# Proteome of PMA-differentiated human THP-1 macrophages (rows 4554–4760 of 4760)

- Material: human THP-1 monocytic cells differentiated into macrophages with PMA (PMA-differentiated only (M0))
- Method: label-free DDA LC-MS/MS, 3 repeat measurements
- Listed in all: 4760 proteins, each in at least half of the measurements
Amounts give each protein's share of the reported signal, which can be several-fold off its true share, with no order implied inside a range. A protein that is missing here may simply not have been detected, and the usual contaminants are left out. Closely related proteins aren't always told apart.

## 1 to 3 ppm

| gene | accession | protein |
| --- | --- | --- |
| ABI2 | Q9NYB9 | Abl interactor 2 |
| AFDN | P55196 | Afadin |
| AP3S2 | P59780 | AP-3 complex subunit sigma-2 |
| APOO | Q9BUR5 | MICOS complex subunit MIC26 |
| BTN2A1 | Q7KYR7 | Butyrophilin subfamily 2 member A1 |
| C2CD5 | Q86YS7 | C2 domain-containing protein 5 |
| C4A | P0C0L4 | Complement C4-A |
| CD99L2 | Q8TCZ2 | CD99 antigen-like protein 2 |
| CNN3 | Q15417 | Calponin-3 |
| COQ7 | Q99807 | NADPH-dependent 3-demethoxyubiquinone 3-hydroxylase, mitochondrial |
| CSNK1G2 | P78368 | Casein kinase I isoform gamma-2 |
| DTNA | Q9Y4J8 | Dystrobrevin alpha |
| FOS | P01100 | Protein c-Fos |
| GEM | P55040 | GTP-binding protein GEM |
| GNPNAT1 | Q96EK6 | Glucosamine 6-phosphate N-acetyltransferase |
| GSTCD | Q8NEC7 | Glutathione S-transferase C-terminal domain-containing protein |
| INTS8 | Q75QN2 | Integrator complex subunit 8 |
| KCNN4 | O15554 | Intermediate conductance calcium-activated potassium channel protein 4 |
| KNTC1 | P50748 | Kinetochore-associated protein 1 |
| MAP4K1 | Q92918 | Mitogen-activated protein kinase kinase kinase kinase 1 |
| MECR | Q9BV79 | Enoyl-[acyl-carrier-protein] reductase, mitochondrial |
| MVB12B | Q9H7P6 | Multivesicular body subunit 12B |
| NFKBIB | Q15653 | NF-kappa-B inhibitor beta |
| NPEPL1 | Q8NDH3 | Probable aminopeptidase NPEPL1 |
| PPM1H | Q9ULR3 | Protein phosphatase 1H |
| REXO4 | Q9GZR2 | RNA exonuclease 4 |
| SDR39U1 | Q9NRG7 | Epimerase family protein SDR39U1 |
| SERPINB2 | P05120 | Plasminogen activator inhibitor 2 |
| SLC25A40 | Q8TBP6 | Mitochondrial glutathione transporter SLC25A40 |
| SPTBN4 | Q9H254 | Spectrin beta chain, non-erythrocytic 4 |
| TAF4 | O00268 | Transcription initiation factor TFIID subunit 4 |
| THEM4 | Q5T1C6 | Acyl-coenzyme A thioesterase THEM4 |
| TM6SF1 | Q9BZW5 | Transmembrane 6 superfamily member 1 |
| UBR2 | Q8IWV8 | E3 ubiquitin-protein ligase UBR2 |
| WASHC2C | Q9Y4E1 | WASH complex subunit 2C |
| YES1 | P07947 | Tyrosine-protein kinase Yes |
| ZNF346 | Q9UL40 | Zinc finger protein 346 |
| ZNF830 | Q96NB3 | Zinc finger protein 830 |

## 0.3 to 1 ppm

| gene | protein id | name |
| --- | --- | --- |
| ABCC1 | P33527 | Multidrug resistance-associated protein 1 |
| ACAD10 | Q6JQN1 | Acyl-CoA dehydrogenase family member 10 |
| ADGRL2 | O95490 | Adhesion G protein-coupled receptor L2 |
| AGPAT1 | Q99943 | 1-acyl-sn-glycerol-3-phosphate acyltransferase alpha |
| ANAPC5 | Q9UJX4 | Anaphase-promoting complex subunit 5 |
| APOBEC3F | Q8IUX4 | DNA dC->dU-editing enzyme APOBEC-3F |
| APP | P05067 | Amyloid-beta precursor protein |
| ARL15 | Q9NXU5 | ADP-ribosylation factor-like protein 15 |
| ATG13 | O75143 | Autophagy-related protein 13 |
| ATM | Q13315 | Serine-protein kinase ATM |
| BAK1 | Q16611 | Bcl-2 homologous antagonist/killer |
| BAZ2A | Q9UIF9 | Bromodomain adjacent to zinc finger domain protein 2A |
| BLOC1S6 | Q9UL45 | Biogenesis of lysosome-related organelles complex 1 subunit 6 |
| BLTP3A | Q6BDS2 | Bridge-like lipid transfer protein family member 3A |
| BRD7 | Q9NPI1 | Bromodomain-containing protein 7 |
| CACTIN | Q8WUQ7 | Splicing factor Cactin |
| CARD8 | Q9Y2G2 | Caspase recruitment domain-containing protein 8 |
| CBX8 | Q9HC52 | Chromobox protein homolog 8 |
| CDK7 | P50613 | Cyclin-dependent kinase 7 |
| CFL2 | Q9Y281 | Cofilin-2 |
| CIP2A | Q8TCG1 | Protein CIP2A |
| CLASP1 | Q7Z460 | CLIP-associating protein 1 |
| CLCC1 | Q96S66 | Chloride channel CLIC-like protein 1 |
| CLEC16A | Q2KHT3 | Protein CLEC16A |
| CLGN | O14967 | Calmegin |
| CLIP2 | Q9UDT6 | CAP-Gly domain-containing linker protein 2 |
| CLK3 | P49761 | Dual specificity protein kinase CLK3 |
| CNNM4 | Q6P4Q7 | Metal transporter CNNM4 |
| CNST | Q6PJW8 | Consortin |
| COMMD1 | Q8N668 | COMM domain-containing protein 1 |
| CPNE6 | O95741 | Copine-6 |
| CTDSP1 | Q9GZU7 | Carboxy-terminal domain RNA polymerase II polypeptide A small phosphatase 1 |
| DHRS1 | Q96LJ7 | Dehydrogenase/reductase SDR family member 1 |
| DHX58 | Q96C10 | ATP-dependent RNA helicase DHX58 |
| DMAP1 | Q9NPF5 | DNA methyltransferase 1-associated protein 1 |
| DNAJB2 | P25686 | DnaJ homolog subfamily B member 2 |
| DOCK6 | Q96HP0 | Dedicator of cytokinesis protein 6 |
| DPAGT1 | Q9H3H5 | UDP-N-acetylglucosamine--dolichyl-phosphate N-acetylglucosaminephosphotransferase |
| DPH5 | Q9H2P9 | Diphthine methyl ester synthase |
| ENDOD1 | O94919 | Endonuclease domain-containing 1 protein |
| EPHA6 | Q9UF33 | Ephrin type-A receptor 6 |
| EXOC7 | Q9UPT5 | Exocyst complex component 7 |
| FADD | Q13158 | FAS-associated death domain protein |
| FAM114A1 | Q8IWE2 | Protein NOXP20 |
| FAM76B | Q5HYJ3 | Protein FAM76B |
| FAR2 | Q96K12 | Fatty acyl-CoA reductase 2 |
| FASTKD2 | Q9NYY8 | FAST kinase domain-containing protein 2, mitochondrial |
| FCRLA | Q7L513 | Fc receptor-like A |
| FIBP | O43427 | Acidic fibroblast growth factor intracellular-binding protein |
| FLCN | Q8NFG4 | Folliculin |
| FNBP4 | Q8N3X1 | Formin-binding protein 4 |
| FPGT | O14772 | Fucose-1-phosphate guanylyltransferase |
| GALNT4 | Q8N4A0 | Polypeptide N-acetylgalactosaminyltransferase 4 |
| GALNT7 | Q86SF2 | N-acetylgalactosaminyltransferase 7 |
| GDE1 | Q9NZC3 | Glycerophosphodiester phosphodiesterase 1 |
| GDPGP1 | Q6ZNW5 | GDP-D-glucose phosphorylase 1 |
| GFM2 | Q969S9 | Ribosome-releasing factor 2, mitochondrial |
| GINS3 | Q9BRX5 | DNA replication complex GINS protein PSF3 |
| GINS4 | Q9BRT9 | DNA replication complex GINS protein SLD5 |
| GNA15 | P30679 | Guanine nucleotide-binding protein subunit alpha-15 |
| GPALPP1 | Q8IXQ4 | GPALPP motifs-containing protein 1 |
| GPATCH4 | Q5T3I0 | G patch domain-containing protein 4 |
| GTF2H1 | P32780 | General transcription factor IIH subunit 1 |
| GTPBP10 | A4D1E9 | GTP-binding protein 10 |
| GUF1 | Q8N442 | Translation factor GUF1, mitochondrial |
| H1-2 | P16403 | Histone H1.2 |
| HDAC3 | O15379 | Histone deacetylase 3 |
| HDAC4 | P56524 | Histone deacetylase 4 |
| HYCC1 | Q9BYI3 | Hyccin |
| INTS14 | Q96SY0 | Integrator complex subunit 14 |
| IPO11 | Q9UI26 | Importin-11 |
| ITGA2 | P17301 | Integrin alpha-2 |
| ITGA3 | P26006 | Integrin alpha-3 |
| ITPKB | P27987 | Inositol-trisphosphate 3-kinase B |
| KATNA1 | O75449 | Katanin p60 ATPase-containing subunit A1 |
| KCTD9 | Q7L273 | BTB/POZ domain-containing protein KCTD9 |
| KIF2C | Q99661 | Kinesin-like protein KIF2C |
| KLHL26 | Q53HC5 | Kelch-like protein 26 |
| LIN37 | Q96GY3 | Protein lin-37 homolog |
| LRWD1 | Q9UFC0 | Leucine-rich repeat and WD repeat-containing protein 1 |
| MAPRE3 | Q9UPY8 | Microtubule-associated protein RP/EB family member 3 |
| MBD1 | Q9UIS9 | Methyl-CpG-binding domain protein 1 |
| MED1 | Q15648 | Mediator of RNA polymerase II transcription subunit 1 |
| MED10 | Q9BTT4 | Mediator of RNA polymerase II transcription subunit 10 |
| MED17 | Q9NVC6 | Mediator of RNA polymerase II transcription subunit 17 |
| MEN1 | O00255 | Menin |
| MGA | Q8IWI9 | MAX gene-associated protein |
| MGLL | Q99685 | Monoglyceride lipase |
| MINDY3 | Q9H8M7 | Ubiquitin carboxyl-terminal hydrolase MINDY-3 |
| MRC2 | Q9UBG0 | C-type mannose receptor 2 |
| MRPS21 | P82921 | Small ribosomal subunit protein bS21m |
| MTG2 | Q9H4K7 | Mitochondrial ribosome-associated GTPase 2 |
| MYO5A | Q9Y4I1 | Unconventional myosin-Va |
| NBEAL2 | Q6ZNJ1 | Neurobeachin-like protein 2 |
| NCOA2 | Q15596 | Nuclear receptor coactivator 2 |
| NCOR1 | O75376 | Nuclear receptor corepressor 1 |
| NCOR2 | Q9Y618 | Nuclear receptor corepressor 2 |
| NDUFAF6 | Q330K2 | NADH dehydrogenase (ubiquinone) complex I, assembly factor 6 |
| NOC4L | Q9BVI4 | Nucleolar complex protein 4 homolog |
| NOCT | Q9UK39 | Nocturnin |
| NQO2 | P16083 | Ribosyldihydronicotinamide dehydrogenase [quinone] |
| NUDCD3 | Q8IVD9 | NudC domain-containing protein 3 |
| OSBPL1A | Q9BXW6 | Oxysterol-binding protein-related protein 1 |
| P2RX7 | Q99572 | P2X purinoceptor 7 |
| PEX13 | Q92968 | Peroxisomal membrane protein PEX13 |
| PHF2 | O75151 | Lysine-specific demethylase PHF2 |
| PIN4 | Q9Y237 | Peptidyl-prolyl cis-trans isomerase NIMA-interacting 4 |
| PIP4P2 | Q8N4L2 | Type 2 phosphatidylinositol 4,5-bisphosphate 4-phosphatase |
| POLR1B | Q9H9Y6 | DNA-directed RNA polymerase I subunit RPA2 |
| POMK | Q9H5K3 | Protein O-mannose kinase |
| PPIL2 | Q13356 | RING-type E3 ubiquitin-protein ligase PPIL2 |
| PPP1R3G | B7ZBB8 | Protein phosphatase 1 regulatory subunit 3G |
| PPP4R3B | Q5MIZ7 | Serine/threonine-protein phosphatase 4 regulatory subunit 3B |
| PTGER4 | P35408 | Prostaglandin E2 receptor EP4 subtype |
| PTPRG | P23470 | Receptor-type tyrosine-protein phosphatase gamma |
| RAB12 | Q6IQ22 | Ras-related protein Rab-12 |
| RICTOR | Q6R327 | Rapamycin-insensitive companion of mTOR |
| RIPK1 | Q13546 | Receptor-interacting serine/threonine-protein kinase 1 |
| RIPK3 | Q9Y572 | Receptor-interacting serine/threonine-protein kinase 3 |
| RMC1 | Q96DM3 | Regulator of MON1-CCZ1 complex |
| RNF25 | Q96BH1 | E3 ubiquitin-protein ligase RNF25 |
| RRAGB | Q5VZM2 | Ras-related GTP-binding protein B |
| RRM2B | Q7LG56 | Ribonucleoside-diphosphate reductase subunit M2 B |
| RWDD1 | Q9H446 | RWD domain-containing protein 1 |
| SCRN3 | Q0VDG4 | Secernin-3 |
| SELENOT | P62341 | Thioredoxin reductase-like selenoprotein T |
| SLC1A3 | P43003 | Excitatory amino acid transporter 1 |
| SLC35E1 | Q96K37 | Solute carrier family 35 member E1 |
| SLC5A3 | P53794 | Sodium/myo-inositol cotransporter |
| SPECC1 | Q5M775 | Cytospin-B |
| STAT5A | P42229 | Signal transducer and activator of transcription 5A |
| STX16 | O14662 | Syntaxin-16 |
| STX3 | Q13277 | Syntaxin-3 |
| TBXAS1 | P24557 | Thromboxane-A synthase |
| TELO2 | Q9Y4R8 | Telomere length regulation protein TEL2 homolog |
| THBD | P07204 | Thrombomodulin |
| TIGAR | Q9NQ88 | Fructose-2,6-bisphosphatase TIGAR |
| TIMP2 | P16035 | Metalloproteinase inhibitor 2 |
| TJP2 | Q9UDY2 | Tight junction protein 2 |
| TK1 | P04183 | Thymidine kinase, cytosolic |
| TRIM59 | Q8IWR1 | Tripartite motif-containing protein 59 |
| TRPV2 | Q9Y5S1 | Transient receptor potential cation channel subfamily V member 2 |
| TXNIP | Q9H3M7 | Thioredoxin-interacting protein |
| UBASH3B | Q8TF42 | Ubiquitin-associated and SH3 domain-containing protein B |
| UBE2F | Q969M7 | NEDD8-conjugating enzyme UBE2F |
| UBR1 | Q8IWV7 | E3 ubiquitin-protein ligase UBR1 |
| UBTD2 | Q8WUN7 | Ubiquitin domain-containing protein 2 |
| UGCG | Q16739 | Ceramide glucosyltransferase |
| WDFY3 | Q8IZQ1 | WD repeat and FYVE domain-containing protein 3 |
| WDR6 | Q9NNW5 | tRNA (34-2'-O)-methyltransferase regulator WDR6 |
| XAF1 | Q6GPH4 | XIAP-associated factor 1 |
| YIF1A | O95070 | Protein YIF1A |
| ZC3H12D | A2A288 | Probable ribonuclease ZC3H12D |
| ZNF385A | Q96PM9 | Zinc finger protein 385A |
| ZNF512B | Q96KM6 | Zinc finger protein 512B |
| ZNF687 | Q8N1G0 | Zinc finger protein 687 |

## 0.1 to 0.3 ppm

| symbol | protein id | name |
| --- | --- | --- |
| AP5B1 | Q2VPB7 | AP-5 complex subunit beta-1 |
| CALHM2 | Q9HA72 | Calcium homeostasis modulator protein 2 |
| CAMSAP2 | Q08AD1 | Calmodulin-regulated spectrin-associated protein 2 |
| HAVCR2 | Q8TDQ0 | Hepatitis A virus cellular receptor 2 |
| NAF1 | Q96HR8 | H/ACA ribonucleoprotein complex non-core subunit NAF1 |
| PKLR | P30613 | Pyruvate kinase PKLR |
| POLR3A | O14802 | DNA-directed RNA polymerase III subunit RPC1 |
| RIN1 | Q13671 | Ras and Rab interactor 1 |
| SCFD2 | Q8WU76 | Sec1 family domain-containing protein 2 |
| SLC30A6 | Q6NXT4 | Zinc transporter 6 |

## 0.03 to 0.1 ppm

| gene | accession | protein name |
| --- | --- | --- |
| CDK13 | Q14004 | Cyclin-dependent kinase 13 |
| EPPK1 | P58107 | Epiplakin |
| PARVB | Q9HBI1 | Beta-parvin |